Akkermansia muciniphila DNA topoisomerase (ATP-hydrolyzing) (Amuc_1286)

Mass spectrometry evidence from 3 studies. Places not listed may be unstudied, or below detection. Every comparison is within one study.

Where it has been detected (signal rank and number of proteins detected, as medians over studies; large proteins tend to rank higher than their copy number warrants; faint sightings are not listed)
  cultured cells; #400 of 1100 (2 studies, 150 to 650)
  feces (Mus musculus with Bacteroides caecimuris with Akkermansia muciniphila); #1600 of 3900 (1 study)

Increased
  feces of gnotobiotic mice colonized with Bacteroides caecimuris; added Akkermansia muciniphila vs Bacteroides caecimuris alone, in control mice: quantified only in wild type, +Akkermansia (n=6)
  feces of gnotobiotic mice colonized with Bacteroides caecimuris; added Akkermansia muciniphila vs Bacteroides caecimuris alone, in Hsp60-deleted mice: quantified only in Hsp60 deletion, +Akkermansia (n=6)